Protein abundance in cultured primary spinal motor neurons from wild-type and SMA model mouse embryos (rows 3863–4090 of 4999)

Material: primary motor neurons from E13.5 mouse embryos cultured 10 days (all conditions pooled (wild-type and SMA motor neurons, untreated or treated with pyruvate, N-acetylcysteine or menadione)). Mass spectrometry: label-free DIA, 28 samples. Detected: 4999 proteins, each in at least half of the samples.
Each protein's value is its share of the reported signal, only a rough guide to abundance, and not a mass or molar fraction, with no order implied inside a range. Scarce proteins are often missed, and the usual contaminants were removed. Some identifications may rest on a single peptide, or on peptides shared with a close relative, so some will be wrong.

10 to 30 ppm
gene	description
Aaas	Aladin
Ablim2	Actin-binding LIM protein 2
Acss2	Acetyl-coenzyme A synthetase, cytoplasmic
Acvr2a	Activin receptor type-2A
Adam9	Disintegrin and metalloproteinase domain-containing protein 9
Adarb1	Double-stranded RNA-specific editase 1
Aftph	Aftiphilin
Ahsa2	Activator of 90 kDa heat shock protein ATPase homolog 2
Akap1	A-kinase anchor protein 1, mitochondrial
Akap8	A-kinase anchor protein 8
Akr1b8	Aldose reductase-related protein 2
Alpl	Alkaline phosphatase, tissue-nonspecific isozyme
Anapc5	Anaphase-promoting complex subunit 5
Ano6	Anoctamin-6
Apc	Adenomatous polyposis coli protein
Arfip2	Arfaptin-2
Arhgap12	Rho GTPase-activating protein 12
Arid1a	AT-rich interactive domain-containing protein 1A
Arl2bp	ADP-ribosylation factor-like protein 2-binding protein
Armh3	Armadillo-like helical domain-containing protein 3
Atg5	Autophagy protein 5
Atg7	Ubiquitin-like modifier-activating enzyme ATG7
Atrx	Transcriptional regulator ATRX
B3glct	Beta-1,3-glucosyltransferase
Bccip	BRCA2 and CDKN1A-interacting protein
C9orf72	Guanine nucleotide exchange factor C9orf72 homolog
Cacnb4	Voltage-dependent L-type calcium channel subunit beta-4
Cacng8	Voltage-dependent calcium channel gamma-8 subunit
Camk1d	Calcium/calmodulin-dependent protein kinase type 1D
Cap2	Adenylyl cyclase-associated protein 2
Capn1	Calpain-1 catalytic subunit
Cavin3	Caveolae-associated protein 3
Cbl	E3 ubiquitin-protein ligase CBL
Ccny	Cyclin-Y
Ccs	Copper chaperone for superoxide dismutase
Cdc73	Parafibromin
Cdh6	Cadherin-6
Cdk5rap3	CDK5 regulatory subunit-associated protein 3
Cert1	Ceramide transfer protein
Champ1	Chromosome alignment-maintaining phosphoprotein 1
Chd5	Chromodomain-helicase-DNA-binding protein 5
Chka	Choline kinase alpha
Clgn	Calmegin
Cmtr1	Cap-specific mRNA (nucleoside-2'-O-)-methyltransferase 1
Cntnap1	Contactin-associated protein 1
Cobll1	Cordon-bleu protein-like 1
Commd4	COMM domain-containing protein 4
Coq6	Ubiquinone biosynthesis monooxygenase COQ6, mitochondrial
Cp	Ceruloplasmin
Cpsf3	Cleavage and polyadenylation specificity factor subunit 3
Crnkl1	Crooked neck-like protein 1
Crot	Peroxisomal carnitine O-octanoyltransferase
Ctcf	Transcriptional repressor CTCF
Ddhd1	Phospholipase DDHD1
Ddx21	Nucleolar RNA helicase 2
Ddx50	ATP-dependent RNA helicase DDX50
Dgkz	Diacylglycerol kinase zeta
Dhx36	ATP-dependent DNA/RNA helicase DHX36
Dmd	Dystrophin
Dnajc19	Mitochondrial import inner membrane translocase subunit TIM14
Dpp9	Dipeptidyl peptidase 9
Eloa	Elongin-A
Eml1	Echinoderm microtubule-associated protein-like 1
Epb41	Protein 4.1
Esyt1	Extended synaptotagmin-1
Esyt2	Extended synaptotagmin-2
Extl3	Exostosin-like 3
Fchsd2	F-BAR and double SH3 domains protein 2
Fdxr	NADPH:adrenodoxin oxidoreductase, mitochondrial
Fgd1	FYVE, RhoGEF and PH domain-containing protein 1
Fgfr1	Fibroblast growth factor receptor 1
Fnbp1	Formin-binding protein 1
Folh1	Glutamate carboxypeptidase 2
Gba2	Non-lysosomal glucosylceramidase
Gdpd5	Glycerophosphodiester phosphodiesterase domain-containing protein 5
Get1	Guided entry of tail-anchored proteins factor 1
Git2	ARF GTPase-activating protein GIT2
Glmn	Glomulin
Golga3	Golgin subfamily A member 3
Gpatch11	G patch domain-containing protein 11
Gpd1	Glycerol-3-phosphate dehydrogenase [NAD(+)], cytoplasmic
Gramd1a	Protein Aster-A
Gtf2f2	General transcription factor IIF subunit 2
Gtpbp4	GTP-binding protein 4
Gusb	Beta-glucuronidase
Gys1	Glycogen [starch] synthase, muscle
Hcn4	Potassium/sodium hyperpolarization-activated cyclic nucleotide-gated channel 4
Hecw2	E3 ubiquitin-protein ligase HECW2
Homer3	Homer protein homolog 3
Iqcb1	IQ calmodulin-binding motif-containing protein 1
Itgb8	Integrin beta-8
Iws1	Protein IWS1 homolog
Kank4	KN motif and ankyrin repeat domain-containing protein 4
Kcnd3	A-type voltage-gated potassium channel KCND3
Kcnma1	Calcium-activated potassium channel subunit alpha-1
Klc4	Kinesin light chain 4
Klhl22	Kelch-like protein 22
Lamb2	Laminin subunit beta-2
Larp4	La-related protein 4
Larp6	La-related protein 6
Lias	Lipoyl synthase, mitochondrial
Lipa	Lysosomal acid lipase/cholesteryl ester hydrolase
Lpp	Lipoma-preferred partner homolog
Mark4	MAP/microtubule affinity-regulating kinase 4
Mcm4	DNA replication licensing factor MCM4
Med1	Mediator of RNA polymerase II transcription subunit 1
Mindy1	Ubiquitin carboxyl-terminal hydrolase MINDY-1
Morf4l2	Mortality factor 4-like protein 2
Mrfap1	MORF4 family-associated protein 1
Mrpl23	Large ribosomal subunit protein uL23m
Mrpl27	Large ribosomal subunit protein bL27m
Mrpl55	Large ribosomal subunit protein mL55
Mrps16	Small ribosomal subunit protein bS16m
Mtatp6	ATP synthase F(0) complex subunit a
Mtif2	Translation initiation factor IF-2, mitochondrial
Myh14	Myosin-14
Myo9b	Unconventional myosin-IXb
Ndufaf3	NADH dehydrogenase [ubiquinone] 1 alpha subcomplex assembly factor 3
Ndufaf7	Protein arginine methyltransferase NDUFAF7, mitochondrial
Nek9	Serine/threonine-protein kinase Nek9
Nelfb	Negative elongation factor B
Nfkb1	Nuclear factor NF-kappa-B p105 subunit
Nfs1	Cysteine desulfurase
Nme3	Nucleoside diphosphate kinase 3
Noct	Nocturnin
Nrn1	Neuritin
Nubp2	Cytosolic Fe-S cluster assembly factor NUBP2
Nup107	Nuclear pore complex protein Nup107
Nup214	Nuclear pore complex protein Nup214
Odr4	Protein odr-4 homolog
Oplah	5-oxoprolinase
Osbpl11	Oxysterol-binding protein-related protein 11
Padi2	Protein-arginine deiminase type-2
Pag1	Phosphoprotein associated with glycosphingolipid-enriched microdomains 1
Pbx3	Pre-B-cell leukemia transcription factor 3
Pcbd2	Pterin-4-alpha-carbinolamine dehydratase 2
Pcbp4	Poly(rC)-binding protein 4
Pcsk2	Neuroendocrine convertase 2
Pdyn	Proenkephalin-B
Phax	Phosphorylated adapter RNA export protein
Phyhip	Phytanoyl-CoA hydroxylase-interacting protein
Pih1d1	PIH1 domain-containing protein 1
Plrg1	Pleiotropic regulator 1
Pm20d1	N-fatty-acyl-amino acid synthase/hydrolase PM20D1
Ppil3	Peptidyl-prolyl cis-trans isomerase-like 3
Ppp1r11	E3 ubiquitin-protein ligase PPP1R11
Ppp4r2	Serine/threonine-protein phosphatase 4 regulatory subunit 2
Prex1	Phosphatidylinositol 3,4,5-trisphosphate-dependent Rac exchanger 1 protein
Prkab1	5'-AMP-activated protein kinase subunit beta-1
Prkci	Protein kinase C iota type
Prmt3	Protein arginine N-methyltransferase 3
Pros1	Vitamin K-dependent protein S
Prpf31	U4/U6 small nuclear ribonucleoprotein Prp31
Prpf38b	Pre-mRNA-splicing factor 38B
Psmd10	26S proteasome non-ATPase regulatory subunit 10
Pxk	PX domain-containing protein kinase-like protein
Qsox2	Sulfhydryl oxidase 2
Rab24	Ras-related protein Rab-24
Rabgap1l	Rab GTPase-activating protein 1-like
Rbm10	RNA-binding protein 10
Rbm22	Pre-mRNA-splicing factor RBM22
Rbsn	Rabenosyn-5
Rcc1	Regulator of chromosome condensation
Rfk	Riboflavin kinase
Rgs3	Regulator of G-protein signaling 3
Rit2	GTP-binding protein Rit2
Rmc1	Regulator of MON1-CCZ1 complex
Rpf2	Ribosome production factor 2 homolog
Rtn4ip1	NAD(P)H oxidoreductase RTN4IP1, mitochondrial
Samd4b	Protein Smaug homolog 2
Scaf8	SR-related and CTD-associated factor 8
Scrn2	Secernin-2
Scyl1	N-terminal kinase-like protein
Sec11c	Signal peptidase complex catalytic subunit SEC11C
Sema7a	Semaphorin-7A
Serpini1	Neuroserpin
Sh2b1	SH2B adapter protein 1
Sil1	Nucleotide exchange factor SIL1
Slc1a5	Neutral amino acid transporter B(0)
Slc24a3	Sodium/potassium/calcium exchanger 3
Slc25a23	Mitochondrial adenyl nucleotide antiporter SLC25A23
Slc35e1	Solute carrier family 35 member E1
Slc6a8	Sodium- and chloride-dependent creatine transporter 1
Slmap	Sarcolemmal membrane-associated protein
Slu7	Pre-mRNA-splicing factor SLU7
Smpd4	Sphingomyelin phosphodiesterase 4
Smpdl3b	Acid sphingomyelinase-like phosphodiesterase 3b
Smyd3	Histone-lysine N-methyltransferase SMYD3
Snx8	Sorting nexin-8
Soat1	Sterol O-acyltransferase 1
Spry4	Protein sprouty homolog 4
Sptlc2	Serine palmitoyltransferase 2
Ssbp2/Ssbp3	Single-stranded DNA-binding protein 2
Stard3nl	STARD3 N-terminal-like protein
Stk25	Serine/threonine-protein kinase 25
Stx16	Syntaxin-16
Stxbp5l	Syntaxin-binding protein 5-like
Suox	Sulfite oxidase, mitochondrial
Surf1	Surfeit locus protein 1
Sympk	Symplekin
Tbc1d5	TBC1 domain family member 5
Tbcel	Tubulin-specific chaperone cofactor E-like protein
Tbl1x	F-box-like/WD repeat-containing protein TBL1X
Tes	Testin
Tex10	Testis-expressed protein 10
Tle3	Transducin-like enhancer protein 3
Tmeff1	Tomoregulin-1
Tmeff2	Tomoregulin-2
Tmem165	Putative divalent cation/proton antiporter TMEM165
Tmem214	Transmembrane protein 214
Tor1aip1	Torsin-1A-interacting protein 1
Tpgs1	Tubulin polyglutamylase complex subunit 1
Trim16	Tripartite motif-containing protein 16
Trir	Telomerase RNA component interacting RNase
Tsc2	Tuberin
Ubac1	Ubiquitin-associated domain-containing protein 1
Vash1	Tubulinyl-Tyr carboxypeptidase 1
Vps39	Vam6/Vps39-like protein
Vps41	Vacuolar protein sorting-associated protein 41 homolog
Vrk1	Serine/threonine-protein kinase VRK1
Vstm2l	V-set and transmembrane domain-containing protein 2-like protein
Washc2	WASH complex subunit 2
Wdr45b	WD repeat domain phosphoinositide-interacting protein 3
Wdr91	WD repeat-containing protein 91
Wnk2	Serine/threonine-protein kinase WNK2
Wwc1	Protein KIBRA
Xpr1	Solute carrier family 53 member 1
Zdhhc5	Palmitoyltransferase ZDHHC5